**Mtr (Methionine synthase) in Mus musculus [A6H5Y3]**

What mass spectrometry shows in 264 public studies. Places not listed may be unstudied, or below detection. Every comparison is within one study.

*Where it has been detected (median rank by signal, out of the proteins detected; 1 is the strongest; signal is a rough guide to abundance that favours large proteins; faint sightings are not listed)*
embryo head [no. 730 of 7400 (1 study)]
cortical GFP-negative cells [no. 780 of 4700 (1 study)]
spermatogonia [no. 1100 of 5900 (2 studies, 990 to 1200)]
activated CD4+ T cells [no. 960 of 4600 (2 studies, 820 to 1100)]
subcutaneous adipose tissue [no. 1300 of 6200 (2 studies, 720 to 1800)]
visceral adipose tissue [no. 1300 of 6300 (2 studies, 690 to 1900)]
blood progenitor cells [no. 1500 of 8300 (1 study)]
naive CD4+ T cells [no. 1100 of 4200 (2 studies, 1000 to 1200)]
late 2-cell embryo [no. 1300 of 5200 (2 studies, 1200 to 1400)]
anterior presomitic mesoderm [no. 1800 of 7500 (1 study)]
somites [no. 1800 of 7500 (1 study)]
late 1-cell embryo [no. 1500 of 5200 (2 studies)]
posterior presomitic mesoderm [no. 1800 of 7400 (1 study)]
spermatocytes [no. 1800 of 7000 (1 study)]
preosteoclasts [no. 1600 of 5600 (1 study)]
dorsal root ganglion macrophages [no. 950 of 1900 (1 study)]
head [no. 1700 of 5800 (1 study)]
MII oocytes [no. 1600 of 5200 (2 studies, 1600 to 1700)]
nucleus pulposus [no. 1600 of 4300 (1 study)]
pancreatic epithelial cells [no. 1700 of 5400 (1 study)]
testis [no. 1900 of 6600 (6 studies, 1200 to 3300)]
cortical astrocytes [no. 2000 of 6500 (1 study)]
lens fiber cells [no. 1200 of 2400 (1 study)]
neocortex [no. 1900 of 5100 (1 study)]
brown adipose tissue [no. 2100 of 6600 (2 studies, 1500 to 2800)]
cardiac outflow tract [no. 2100 of 6200 (1 study)]
forebrain [no. 2400 of 7600 (1 study)]
T-cell blasts [no. 1800 of 4100 (1 study)]
round spermatids [no. 2300 of 6100 (2 studies, 2200 to 2300)]
pluripotent stem cells [no. 2500 of 7000 (1 study)]
skin fibroblasts [no. 2200 of 5400 (1 study)]
bone marrow inflammatory monocytes [no. 2400 of 6700 (1 study)]
jejunum [no. 2600 of 7600 (2 studies, 250 to 4900)]
microglia [no. 2300 of 6100 (8 studies, middle half 1900 to 2700)]
oocytes [no. 2100 of 4700 (2 studies, 2000 to 2100)]
diaphragm [no. 2300 of 6100 (1 study)]
embryo [no. 2200 of 5400 (2 studies, 2000 to 2400)]
glomeruli [no. 3000 of 9700 (1 study)]
splenic red pulp macrophages [no. 2400 of 6400 (1 study)]
spinal cord neural stem cells [no. 2200 of 5400 (1 study)]
reticulocytes [no. 1500 of 2500 (1 study)]
naive CD8+ T cells [no. 2100 of 4700 (2 studies, 1600 to 2600)]
muscle satellite cells [no. 1600 of 2700 (1 study)]
blastocyst [no. 2100 of 4400 (3 studies, 1800 to 2800)]
mini-oocytes [no. 2500 of 6000 (1 study)]
full-grown oocytes [no. 2000 of 3800 (2 studies, 1800 to 2100)]
activated B cells [no. 2800 of 7800 (2 studies, 2700 to 2900)]
preMegE bone marrow progenitors [no. 2100 of 4200 (1 study)]
heart left ventricle [no. 2300 of 5000 (3 studies, 2200 to 2800)]
B cells [no. 2700 of 6800 (2 studies, 2500 to 2800)]
spleen T cells [no. 1900 of 3300 (1 study)]
preCFU-E bone marrow progenitors [no. 2300 of 4400 (1 study)]
sciatic nerve [no. 2500 of 5500 (6 studies, 1300 to 3600)]
B16-F10 cells [no. 2900 of 7400 (1 study)]
thoracic aorta [no. 3100 of 7900 (1 study)]
fetal liver HSPCs [no. 2100 of 3800 (1 study)]
spleen [no. 2900 of 7000 (10 studies, middle half 2300 to 3400)]
aorta [no. 2400 of 4600 (2 studies, 2300 to 2400)]
peritoneal macrophages [no. 2900 of 6800 (1 study)]
CD4+ T cells [no. 2900 of 7100 (4 studies, 1700 to 3400)]
Hoxb8-derived macrophages [no. 2300 of 4300 (1 study)]
peritoneal mast cells [no. 2400 of 4700 (1 study)]
embryonic fibroblasts [no. 2900 of 6700 (15 studies, middle half 2100 to 3900)]
immortalized macrophages [no. 2500 of 4900 (1 study)]
CD8+ T cells [no. 3000 of 6900 (6 studies, 2300 to 4600)]
gastruloids [no. 2600 of 5000 (1 study)]
cerebral cortex [no. 3200 of 7700 (2 studies, 3100 to 3300)]
muscle-tendon junction [no. 2100 of 3400 (1 study)]
neuroblastoma tumor [no. 3400 of 8200 (2 studies, 2200 to 4600)]
cultured microglia [no. 3100 of 7000 (1 study)]
peritoneal exudate cells [no. 2600 of 4700 (1 study)]
AML cells [no. 2800 of 5600 (1 study)]
ovary [no. 3100 of 6900 (2 studies, 2700 to 3600)]
epididymal white adipose tissue [no. 3000 of 6200 (3 studies, 2800 to 4200)]
lens [no. 2200 of 3200 (1 study)]
pre-B cells [no. 2100 of 3100 (1 study)]
embryonic stem cells [no. 2800 of 5300 (18 studies, middle half 2400 to 3200)]
lung fibroblasts [no. 3300 of 7100 (1 study)]
gonadal adipose tissue [no. 3100 of 6400 (1 study)]
N9 microglia [no. 3100 of 6300 (1 study)]
spleen B cells [no. 3000 of 5900 (2 studies, 2800 to 3300)]
subcutaneous white adipose tissue [no. 3100 of 6100 (3 studies, 2800 to 3200)]
soleus muscle [no. 2800 of 5000 (3 studies, 2600 to 3000)]
spinal cord macrophages [no. 3600 of 8400 (1 study)]
primary myoblasts [no. 3100 of 6000 (1 study)]
striatum [no. 3400 of 7000 (2 studies, 3300 to 3500)]
kidney [no. 3300 of 6400 (10 studies, middle half 3000 to 3900)]
pancreas [no. 3700 of 7900 (1 study)]
heart [no. 3200 of 6000 (5 studies, 2800 to 4000)]
muscle stem cells [no. 3200 of 5800 (2 studies, 2900 to 3500)]
immortalized bone marrow-derived macrophages [no. 3200 of 5700 (2 studies, 2200 to 4200)]
alveolar macrophages [no. 2700 of 4000 (1 study)]
Ba/F3 cells [no. 3200 of 5700 (1 study)]
NSC-34 cells [no. 3400 of 6300 (1 study)]
bone marrow [no. 3800 of 7600 (2 studies, 2800 to 4700)]
cytotoxic T cells [no. 3600 of 6800 (3 studies, 3500 to 4500)]
lung [no. 3600 of 7000 (9 studies, middle half 2800 to 3800)]
right atrium [no. 3200 of 5500 (2 studies, 3100 to 3400)]
retina [no. 3500 of 6500 (2 studies, 2700 to 4300)]
podocytes [no. 3800 of 7400 (1 study)]
retinal progenitor cells [no. 3000 of 4700 (1 study)]
bone marrow-derived macrophages [no. 3400 of 6100 (3 studies, 2800 to 4300)]
natural killer cells [no. 3000 of 4600 (1 study)]
skeletal muscle [no. 3200 of 5200 (4 studies, 2200 to 3800)]
BV-2 cells [no. 3800 of 7100 (2 studies, 2400 to 5100)]
calvarial osteoblasts [no. 3100 of 4800 (1 study)]
hippocampus [no. 3200 of 5000 (7 studies, 2300 to 5100)]
NIH-3T3 cells [no. 3700 of 6800 (1 study)]
left atrium [no. 3300 of 5300 (2 studies, 3300 to 3400)]
liver [no. 3700 of 6400 (29 studies, middle half 2900 to 4100)]
ML-1 cells [no. 3900 of 7100 (1 study)]
left ventricle [no. 3300 of 5100 (2 studies, 3300 to 3400)]
pericytes [no. 3300 of 5000 (1 study)]
Th2 cells [no. 4000 of 7200 (1 study)]
right ventricle [no. 3200 of 4900 (2 studies, 3000 to 3500)]
gonadal white adipocytes [no. 4100 of 7600 (1 study)]
T cells [no. 3700 of 6100 (3 studies, 2800 to 4800)]
dorsal root ganglion [no. 4200 of 7900 (3 studies, 3300 to 4800)]
brain [no. 4000 of 6900 (13 studies, middle half 3000 to 4200)]
large intestine [no. 4200 of 7300 (1 study)]
thalamus [no. 4700 of 8800 (1 study)]
small intestine [no. 4200 of 6900 (1 study)]
tenocytes [no. 4000 of 6200 (1 study)]
CGR8 cells [no. 3900 of 6000 (1 study)]
nucleus accumbens [no. 3700 of 5400 (1 study)]
MH22a cells [no. 4100 of 6300 (1 study)]
adipose tissue [no. 4200 of 6500 (1 study)]
stomach [no. 4500 of 7700 (2 studies, 4500 to 4600)]
lymph node T cells [no. 4400 of 7000 (1 study)]
Hepa 1-6 cells [no. 4600 of 7800 (1 study)]
liver sinusoidal endothelial cells [no. 4300 of 6500 (1 study)]
J774A.1 cells [no. 4100 of 5900 (1 study)]
thymus [no. 4800 of 7900 (2 studies, 4100 to 5500)]
fibroblasts [no. 4800 of 7900 (1 study)]
colon [no. 5400 of 9400 (2 studies, 5200 to 5600)]
kidney glomerulus [no. 5200 of 8800 (1 study)]
intestine [no. 5100 of 8000 (1 study)]
IMG microglial cells [no. 5100 of 7700 (2 studies, 4600 to 5600)]
spinal cord stem cell cultures [no. 5300 of 7700 (1 study)]
colon epithelial cells [no. 5400 of 7700 (1 study)]
hippocampal neurons [no. 5600 of 8000 (1 study)]

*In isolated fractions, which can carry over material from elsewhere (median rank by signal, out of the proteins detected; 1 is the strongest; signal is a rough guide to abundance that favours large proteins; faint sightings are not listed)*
embryonic stem cells, chromatin [no. 1200 of 7900 (1 study)]
astrocytes, culture medium [no. 1000 of 3400 (1 study)]
hippocampus, cytosol [no. 1700 of 7800 (1 study)]
cerebral cortex, cytosol [no. 1900 of 8200 (1 study)]

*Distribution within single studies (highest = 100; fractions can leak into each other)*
brain 100, kidney 45, liver 33
microglia 100, cultured microglia 64, BV-2 cells 13
spleen 100, bone marrow 72, heart 66, subcutaneous white adipose tissue 64, down to stomach 34
sciatic nerve 100, dorsal spinal cord 68, dorsal root ganglion 60, paw skin 16
fractions of neural stem cells: cytosol 100, whole 45, nucleus 5

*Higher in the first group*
high-fat diet vs normal chow diet [interscapular brown adipose tissue of mice]: 1.4x (n=4)
CD3/CD28 activation for 24 h vs non-stimulated, empty vector [primary CD4+ T cells from mice transduced with an empty vector]: 2x (n=4)
CD3/CD28 activation for 48 h vs non-stimulated, empty vector [primary CD4+ T cells from mice transduced with an empty vector]: 1.9x (n=4)
treated vs untreated [distal colon of mice]: 1.8x (n=8)
day 3 vs day 0 of reprogramming, wild-type [mouse embryonic fibroblasts and early iPSC colonies during reprogramming with Yamanaka factors]: 2.7x (n=3)
day 3 vs day 0 of reprogramming, CYLD-deficient [mouse embryonic fibroblasts and early iPSC colonies during reprogramming with Yamanaka factors]: quantified only in KO day 3 (n=3)
2i + LIF medium vs serum + LIF medium [46C mouse embryonic stem cells]: 1.7x (n=2)
48 h vs 0 h [mouse embryonic stem cell-derived gastruloids]: 1.8x (n=3)
72 h vs 0 h [mouse embryonic stem cell-derived gastruloids]: 1.5x (n=3)
96 h vs 0 h [mouse embryonic stem cell-derived gastruloids]: 1.7x (n=3)
heterozygous Chchd10 mutant knock-in vs wild type [heart tissue of mice]: 1.5x (n=4)
transfected Kdo2-lipid A (1 ng/mL, 24 h) vs untreated [immortalized bone-marrow-derived macrophages from mice]: 2.4x (n=3)
Pam3CSK4 priming then transfected Kdo2-lipid A vs untreated [immortalized bone-marrow-derived macrophages from mice]: 2.7x (n=3)
Pam3CSK4 priming then transfected lipid IVa vs untreated [immortalized bone-marrow-derived macrophages from mice]: 3.9x (n=3)
treated vs untreated [proximal colon of mice]: 1.8x (n=8)

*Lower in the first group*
anti-CD40 (40 h) vs naive [B cells purified from lymph nodes of adult C57BL/6 mice]: 2.4x (n=3)
anti-CD40 + IL-4 (40 h) vs naive [B cells purified from lymph nodes of adult C57BL/6 mice]: 3.2x (n=3)
anti-IgM (40 h) vs naive [B cells purified from lymph nodes of adult C57BL/6 mice]: 2.4x (n=3)
anti-IgM + anti-CD40 (40 h) vs naive [B cells purified from lymph nodes of adult C57BL/6 mice]: 2.1x (n=3); this study has 2 more such comparisons
blastocyst vs full-grown oocyte [blastocysts from C57BL/6J female x PWK/PhJ male mice, cultured in vitro from 8-cell embryos vs full-grown oocytes of C57BL/6J female mice]: 2.2x (n=2)
CD3/CD28 stimulation for 48 h vs not stimulated, Foxk1 knockout [CD8+ T cells from wild-type mice]: 1.6x (n=4)
2iL to serum/LIF for 7 days vs 2iL [mouse E14Tg2a embryonic stem cells]: 1.5x (n=3)
hypoxia (2% O2, 7 days) vs normoxia (20% O2) [mouse E14 embryonic stem cells cultured without feeders]: 2x (n=2)
high-fat diet-induced obesity vs chow-fed control [inguinal white adipose tissue of adult male C57BL/6J mice]: 1.8x (n=5)
IL-4 vs untreated [cultured primary mouse mast cells]: 1.6x (n=4)
IgE and IL-4 vs untreated [cultured primary mouse mast cells]: 2.7x (n=4)
IL-4 and IL-33 vs untreated [cultured primary mouse mast cells]: 1.6x (n=4)
postnatal day 5 vs day 2 [oocytes isolated from mouse ovaries]: 1.7x (n=6)
postnatal day 15 vs day 10 [oocytes isolated from mouse ovaries]: 1.8x (n=6)
Ube2h conditional knockout (Vav1-Cre) vs wild type [sorted blood reticulocytes of mice]: 1.6x (n=3)

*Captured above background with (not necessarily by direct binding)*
ATG7(2) pull-down vs empty vector pull-down [anti-FLAG pull-downs from Atg7 knockout mouse embryonic fibroblasts]: 7.2x (n=3)
FLAG-Eif4a2 PTC pull-down vs empty FLAG vector [anti-FLAG pull-downs from Eif4a2-knockout mouse embryonic stem cells]: quantified only in Eif4a2 PTC (n=3)

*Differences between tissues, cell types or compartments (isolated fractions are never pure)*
kidney vs brain [Mus musculus]: 2.2x lower (n=2)
liver vs brain [Mus musculus]: 3x lower (n=2)
nucleus vs whole cell input [mouse neural stem cells]: 8.9x lower (n=4)
nucleus vs cytosol [mouse neural stem cells]: 20x lower (n=4)
pDC vs cDC2 [Mus musculus]: 2.4x lower (n=4)
exosomes vs parental cell lysate [Mus musculus T-cell blasts]: 4.7x higher (n=3)